== Sus scrofa E3 ubiquitin-protein ligase (UBR3) [F1S1V0] ==

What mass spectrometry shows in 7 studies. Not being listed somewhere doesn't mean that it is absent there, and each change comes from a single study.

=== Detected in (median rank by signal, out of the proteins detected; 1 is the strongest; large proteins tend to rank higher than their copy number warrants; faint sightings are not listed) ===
skeletal muscle  rank 1700 of 3000 (1 study)
cerebral cortex  rank 2500 of 4600 (1 study)
caudate nucleus  rank 2800 of 5100 (1 study)
longissimus dorsi muscle  rank 3000 of 5100 (1 study)
left ventricle  rank 3300 of 5000 (1 study)
right ventricle  rank 3300 of 5000 (1 study)
left atrium  rank 3400 of 5200 (1 study)
endometrium  rank 3500 of 5100 (1 study)
pancreatic ductal organoids  rank 4700 of 8300 (1 study)
pancreas  rank 4700 of 6900 (1 study)

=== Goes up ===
6 months vs 0 months old, large-body Lijiang pigs, in longissimus dorsi muscle of large-body Lijiang pigs: 2x (n=3)
6 months vs 0 months old, small-body Lijiang pigs, in longissimus dorsi muscle of small-body Lijiang pigs: 2.7x (n=3)